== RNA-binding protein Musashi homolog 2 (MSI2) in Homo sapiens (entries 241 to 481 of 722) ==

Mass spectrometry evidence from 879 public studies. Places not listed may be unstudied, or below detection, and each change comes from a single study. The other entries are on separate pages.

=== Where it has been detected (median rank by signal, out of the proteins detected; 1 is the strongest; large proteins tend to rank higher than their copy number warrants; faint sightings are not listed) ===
left ventricle  #2100 of 5000 (5 studies, 1300 to 2500)
HMC3 cells  #2700 of 8100 (2 studies, 2500 to 3000)
MKL-1 cells (Homo sapiens with Merkel cell polyomavirus)  #1900 of 3900 (1 study)
paraganglioma  #1800 of 3500 (1 study)
PeTa cells  #1800 of 3700 (1 study)
LN-229 cells  #1600 of 2900 (1 study)
skeletal muscle fibers  #1500 of 2400 (2 studies)
HFFF2 cells  #2500 of 6700 (1 study)
293T cells  #2200 of 5400 (2 studies, 1900 to 2500)
astrocytes (Homo sapiens with Human immunodeficiency virus 1 with Severe acute respiratory syndrome coronavirus 2)  #2300 of 5600 (1 study)
HFF-1 cells  #2600 of 7200 (2 studies, 1600 to 3600)
AML cells  #2300 of 5700 (3 studies, 920 to 3500)
Capan-2 cells  #2200 of 4900 (1 study)
fibroblasts (Homo sapiens with human cytomegalovirus)  #2500 of 6600 (1 study)
peripheral blood leukocytes  #2000 of 4100 (1 study)
Caco-2 cells  #2300 of 5700 (4 studies, 2100 to 3800)
frontal lobe  #1700 of 3000 (1 study)
AGS cells  #2300 of 5300 (3 studies, 1900 to 2900)
NCI-H292 cells  #1400 of 2000 (1 study)
lymphoma cell lines  #3000 of 9100 (1 study)
A549 cells  #2500 of 6400 (25 studies, middle half 1800 to 3100)
cancer cell lines  #2600 of 6900 (2 studies, 2100 to 3200)
stem cell-derived islets  #2200 of 4700 (1 study)
NCI-H1568 cells  #2700 of 7200 (1 study)
Huh1 cells  #2400 of 5900 (2 studies, 2300 to 2500)
urinary bladder  #2100 of 4600 (1 study)
T24 cells  #2800 of 7700 (2 studies, 2000 to 3600)
fibroblasts  #2700 of 7000 (2 studies, 2400 to 2900)
A549-ACE2 cells (Homo sapiens with Severe acute respiratory syndrome-related coronavirus)  #2400 of 5700 (1 study)
induced pluripotent stem cells  #2800 of 7700 (15 studies, middle half 2200 to 3500)
LOUCY cells  #1900 of 3600 (1 study)
SD-1 cells  #2400 of 5700 (1 study)
kidney  #1900 of 3400 (6 studies, 1300 to 2700)
nasal epithelium ALI culture  #2100 of 4300 (1 study)
myoblasts  #1900 of 3400 (1 study)
UT-7 cells  #2500 of 5900 (1 study)
CD4+ T cells  #2800 of 7700 (2 studies, 2500 to 3100)
colon mucosa  #2300 of 4900 (1 study)
ME-1 cells  #2500 of 5800 (1 study)
MEG-01 cells  #2800 of 7300 (2 studies, 2600 to 2900)
glioblastoma stem cells  #1800 of 2900 (2 studies, 1500 to 2000)
SaOS-2 cells  #2700 of 7000 (1 study)
UMRC-2 cells  #1600 of 2400 (1 study)
memory T cells  #2400 of 5500 (1 study)
iPSC-derived podocytes  #1900 of 3400 (1 study)
Huh7 cells (Homo sapiens with SARS coronavirus)  #2600 of 6500 (1 study)
soleus muscle  #2200 of 4700 (2 studies, 1600 to 2800)
MDA-MB-231-LM2 cells  #2500 of 5600 (1 study)
Calu-3 cells (Homo sapiens with Severe acute respiratory syndrome coronavirus 2)  #2800 of 7400 (4 studies, 2500 to 3100)
anterior lens capsule  #2400 of 5500 (1 study)
skin  #2100 of 4100 (2 studies, 960 to 3300)
RC-K8 cells  #2900 of 7800 (1 study)
hippocampal graft (Homo sapiens with Mus musculus)  #2900 of 7600 (1 study)
A549 cells (Homo sapiens with Severe acute respiratory syndrome coronavirus 2)  #2200 of 4500 (3 studies, 2100 to 2300)
cholangiocytes  #2900 of 7500 (1 study)
MDA-MB-468 cells  #2700 of 6700 (3 studies, 2200 to 4200)
breast tumor  #2100 of 4000 (4 studies, 1500 to 2700)
SK-BR-3 cells  #2500 of 5600 (3 studies, 2100 to 3800)
MCF7 and T47D cells  #2900 of 7400 (1 study)
IGROV1 cells  #2400 of 5200 (1 study)
RT-112 cells  #1700 of 2600 (1 study)
OE19 cells  #1900 of 3200 (1 study)
cerebellum  #2100 of 3900 (1 study)
astrocytes (Homo sapiens with Severe acute respiratory syndrome coronavirus 2)  #2500 of 5600 (1 study)
cortical plate  #1700 of 2600 (1 study)
myoblasts (Homo sapiens with Zika virus)  #1900 of 3300 (1 study)
nasal epithelium ALI culture (Homo sapiens with Severe acute respiratory syndrome coronavirus 2)  #2200 of 4300 (1 study)
CD4+CCR6+ T cells  #2400 of 5000 (1 study)
differentiated neurons  #1900 of 3200 (1 study)
HUVEC  #3000 of 7500 (4 studies, 1500 to 4100)
intestinal organoid monolayers (Homo sapiens with microbial community)  #2700 of 6300 (1 study)
MO3.13 cells  #1900 of 3200 (1 study)
H226 cells  #1900 of 3100 (1 study)
H460 cells  #2800 of 6500 (1 study)
SKOV3-IP1 cells  #2700 of 6300 (1 study)
GP2d cells  #2700 of 6200 (1 study)
UPMD2 cells  #1900 of 3200 (1 study)
QH cells  #2100 of 3500 (1 study)
low-grade serous ovarian carcinoma cell lines  #2600 of 5500 (1 study)
embryonic stem cells  #2900 of 7200 (5 studies, 2100 to 5200)
SW48 cells  #2000 of 3400 (1 study)
tear fluid  #2000 of 3200 (2 studies, 1900 to 2100)
skin tumor  #2800 of 6500 (1 study)
melanoma  #3000 of 7300 (3 studies, 2900 to 4400)
Burkitt lymphoma tumor  #2400 of 4900 (1 study)
lung microvascular endothelial cells  #2400 of 4600 (1 study)
fibroblasts (Homo sapiens with Murine respirovirus)  #3000 of 7300 (1 study)
prostate cancer organoids  #3000 of 7100 (1 study)
stem cell-derived cerebral organoids  #2600 of 5600 (1 study)
Calu-3 cells  #3000 of 7400 (2 studies, 2900 to 3100)
OECM-1 cells  #2900 of 6700 (1 study)
Huh7 cells (Homo sapiens with Severe acute respiratory syndrome coronavirus 2)  #2700 of 5900 (2 studies, 2600 to 2800)
ovarian tumor  #3000 of 7300 (3 studies, 2900 to 3800)
fibroblasts (Homo sapiens with Human betaherpesvirus 5)  #2900 of 6900 (1 study)
CCRF-CEM cells  #2100 of 3600 (1 study)
RH36 cells  #2300 of 4300 (1 study)
dermal microvascular endothelial cells  #2900 of 6700 (2 studies, 2500 to 3300)
NCI-H838 cells  #2000 of 3100 (1 study)
tonsil  #2500 of 5000 (1 study)
iPSC-derived retinal pigment epithelium  #3100 of 7600 (1 study)
EOL-1 cells  #2700 of 5900 (1 study)
white matter  #2600 of 5200 (2 studies, 2100 to 3100)
trophoblast stem cells  #2600 of 5200 (2 studies, 2200 to 3000)
pancreatic tumor  #3300 of 8200 (2 studies, 2600 to 3900)
Huh7 xenograft tumor (Homo sapiens with Mus musculus)  #2400 of 4400 (1 study)
CD8+ T cell clones  #1900 of 2800 (1 study)
kidney tubular epithelial cells  #3500 of 9200 (1 study)
143B cells  #2400 of 4500 (1 study)
A375 cells  #2800 of 6000 (12 studies, middle half 2500 to 3100)
lung  #3400 of 8800 (3 studies, 2600 to 4000)
HaCaT cells  #3300 of 8400 (3 studies, 1700 to 5000)
pancreatic cancer cells  #2900 of 6300 (3 studies, 2700 to 3300)
intestinal epithelial cell monolayers  #2700 of 5500 (1 study)
HSMM-C3 cells  #2300 of 4100 (1 study)
Kasumi-1 cells  #2600 of 5200 (2 studies, 2400 to 2900)
induced hepatocytes  #2800 of 5900 (1 study)
oral squamous cell carcinoma  #2500 of 4600 (1 study)
substantia nigra  #2600 of 5000 (2 studies, 2300 to 2900)
MFM223 and MDA-MB-231 cells  #3100 of 6900 (1 study)
DU145 cells  #2900 of 6200 (2 studies, 2600 to 3200)
cardiac microtissue  #2100 of 3300 (1 study)
SET-2 cells  #2800 of 5900 (1 study)
colon goblet cells  #3000 of 6800 (1 study)
umbilical vein endothelial cells  #2800 of 5900 (3 studies, 2400 to 4000)
HEL cells  #2700 of 5500 (1 study)
skin-derived mast cells  #2400 of 4100 (1 study)
epidermis of skin equivalent  #2200 of 3700 (1 study)
T cells  #2200 of 3500 (4 studies, 1500 to 3200)
iPSC-derived cardiomyocyte differentiation culture  #2500 of 4400 (1 study)
IMR-90 cells  #3300 of 7500 (1 study)
H441 cells  #3300 of 7700 (2 studies, 2600 to 4100)
prostate cancer cells  #3200 of 7100 (3 studies, 950 to 3400)
cardiac endothelial cells  #3500 of 8400 (1 study)
prefrontal cortex  #3500 of 8500 (1 study)
MDA-MB-231 cells  #2800 of 5300 (12 studies, middle half 2500 to 3600)
midbrain organoids  #2500 of 4400 (2 studies, 1200 to 3900)
U-87 MG cells  #3400 of 7900 (2 studies, 3300 to 3500)
peripheral blood mononuclear cells  #3000 of 6100 (4 studies, 1100 to 4000)
cortical organoids  #2700 of 4900 (4 studies, 1000 to 3100)
SNU-C5 cells (Homo sapiens with Escherichia coli)  #3600 of 9100 (1 study)
brainstem organoids  #2100 of 3000 (1 study)
breast  #3100 of 6600 (2 studies)
lung tumor  #3100 of 6600 (3 studies, 3100 to 4300)
HUVEC-CS cells  #3000 of 5900 (1 study)
SUM159PT cells  #2900 of 5600 (5 studies, 2000 to 4700)
aortic endothelial cells  #3600 of 8600 (1 study)
dental pulp stem cells  #2600 of 4400 (1 study)
NIH:OVCAR-3 cells  #2700 of 4900 (1 study)
SK-MEL-2 cells  #3100 of 6600 (1 study)
astrocytes  #2700 of 4800 (2 studies)
A2780 cells  #3300 of 7300 (3 studies, 3300 to 4200)
N/TERT-1 keratinocytes  #3200 of 6900 (1 study)
pericytes  #3100 of 6500 (1 study)
brain endothelial cells  #3600 of 8500 (1 study)
Huh7 cells (Homo sapiens with MERS coronavirus)  #3200 of 6900 (1 study)
stem cell-derived cardiomyocyte aggregates  #2400 of 4000 (1 study)
mesangial cells  #3200 of 6800 (1 study)
SNU-C5 cells  #3500 of 8000 (1 study)
urothelial cells  #3400 of 7500 (1 study)
sensorimotor cortex  #2200 of 3200 (1 study)
HLE-B3 cells  #2700 of 4600 (1 study)
SCaBER cells  #2900 of 5400 (1 study)
HPNE cells  #2800 of 4900 (1 study)
exocrine pancreas  #3000 of 5800 (2 studies, 2800 to 3200)
urothelial cells (Homo sapiens with BK polyomavirus)  #3400 of 7500 (1 study)
ERα-CALUX cells  #2700 of 4700 (1 study)
PSN1 cells  #3700 of 8900 (1 study)
embryoid bodies  #3400 of 7200 (1 study)
colorectal adenoma  #2900 of 5200 (2 studies, 2200 to 3600)
hippocampus  #2700 of 4700 (2 studies, 1900 to 3500)
telencephalic organoids  #3100 of 5900 (1 study)
MOLT-16 cells  #2300 of 3400 (1 study)
renal proximal tubular epithelial cells (Homo sapiens with BK polyomavirus)  #3500 of 7500 (1 study)
valve interstitial cells  #3500 of 7600 (1 study)
HFFF2 cells (Homo sapiens with Human betaherpesvirus 5)  #3300 of 6800 (1 study)
renal proximal tubular epithelial cells  #3500 of 7500 (1 study)
cardiac fibroblasts  #2500 of 3900 (1 study)
HT-1080 cells  #3300 of 6600 (4 studies, 2500 to 3500)
MIA PaCa-2 cells  #3200 of 6100 (8 studies, middle half 3000 to 3600)
RKO cells  #3400 of 7000 (5 studies, 2800 to 3800)
perirhinal cortex  #2800 of 4900 (1 study)
cancer-associated fibroblasts  #3300 of 6700 (2 studies, 2400 to 4300)
cerebral cortex  #3000 of 5600 (3 studies, 3000 to 3500)
PLB-985 cells  #3100 of 5900 (1 study)
colon  #2800 of 4800 (3 studies, 2700 to 3500)
pancreatic neuroendocrine neoplasm  #3400 of 7000 (1 study)
honeycomb cyst airway  #2500 of 3500 (1 study)
HEL92.1.7 cells  #3200 of 5800 (1 study)
HaCaT cells (Homo sapiens with Human alphaherpesvirus 1)  #3400 of 6600 (1 study)
lung endothelial cells  #3800 of 8500 (1 study)
kidney endothelial cells  #3800 of 8500 (1 study)
SK-OV-3 cells  #2900 of 4800 (1 study)
HL-60 cells  #3100 of 5500 (4 studies, 1500 to 3800)
ovarian carcinoma  #2800 of 4400 (1 study)
acute myeloid leukemia cells  #2700 of 4300 (1 study)
HFF-1 cells (Homo sapiens with Human betaherpesvirus 5)  #3000 of 5100 (1 study)
blood outgrowth endothelial cells  #3900 of 8300 (1 study)
U2OS cells  #3400 of 6700 (12 studies, middle half 2800 to 3600)
liver endothelial cells  #3900 of 8400 (1 study)
HFFF-TERT fibroblasts  #3500 of 6900 (2 studies, 2100 to 4900)
bronchial epithelial cells (Homo sapiens with Severe acute respiratory syndrome-related coronavirus)  #3100 of 5400 (1 study)
HFFF-TERT fibroblasts (Homo sapiens with Vaccinia virus)  #3600 of 6900 (2 studies, 2200 to 4900)
pericytes (Homo sapiens with Severe acute respiratory syndrome coronavirus 2)  #3400 of 6500 (1 study)
peripheral blood leukemia cells  #3200 of 5600 (2 studies, 2700 to 3800)
pericytes (Homo sapiens with Human immunodeficiency virus 1 with Severe acute respiratory syndrome coronavirus 2)  #3500 of 6500 (1 study)
EA.hy926 cells  #3800 of 7900 (2 studies, 3700 to 3900)
BT-549 cells  #3400 of 6100 (2 studies, 1500 to 5200)
endometrium  #2700 of 4000 (1 study)
MM6 cells  #3300 of 5900 (1 study)
KYSE-270 cells  #3900 of 8300 (1 study)
aortic valve  #2700 of 3800 (1 study)
LM3 cells  #3100 of 5300 (1 study)
rectal cancer  #2700 of 4000 (1 study)
KURAMOCHI cells  #3100 of 5100 (1 study)
SKM-1 cells  #3400 of 6000 (1 study)
hepatic stellate cells  #3500 of 6400 (1 study)
OCI-AML5 cells  #3400 of 5900 (1 study)
patient-derived tumoroids  #3600 of 6600 (1 study)
ovarian clear cell carcinoma cells  #3400 of 6100 (1 study)
liver  #3400 of 6000 (5 studies, 1200 to 4400)
keratinocytes  #3100 of 4900 (1 study)
endothelial colony forming cells  #4100 of 8300 (1 study)
A549 cells (Homo sapiens with Influenza B virus)  #3200 of 5300 (1 study)
HK-2 cells (Homo sapiens with Severe acute respiratory syndrome coronavirus 2)  #2900 of 4300 (1 study)
DKFZ-BT40 cells  #3400 of 5600 (1 study)
Hep3B2.1-7 cells  #3600 of 6600 (1 study)
NT2-D1 cells  #3100 of 4800 (1 study)
hepatocytes  #3300 of 5200 (1 study)
pluripotent stem cells  #3400 of 5600 (1 study)
temporal cortex  #3300 of 5300 (1 study)
CD4+ CAR-T cells  #3200 of 5100 (1 study)
SU.86.86 cells  #4100 of 7900 (1 study)
exocrine pancreas parenchyma  #3500 of 5900 (1 study)
Ishikawa cells  #3400 of 5400 (2 studies, 2500 to 4200)
AsPC-1 cells  #3300 of 5300 (2 studies, 2200 to 4500)
H4 cells  #3300 of 5100 (1 study)
HFFF-TERT fibroblasts (Homo sapiens with Human betaherpesvirus 5)  #3800 of 7000 (2 studies, 3600 to 4100)
iPSC-derived macrophages  #4400 of 9100 (1 study)
N/TERT keratinocytes  #3200 of 4700 (1 study)
U-937 cells  #3700 of 6400 (3 studies, 2600 to 3700)
bronchial epithelial cells  #3400 of 5500 (1 study)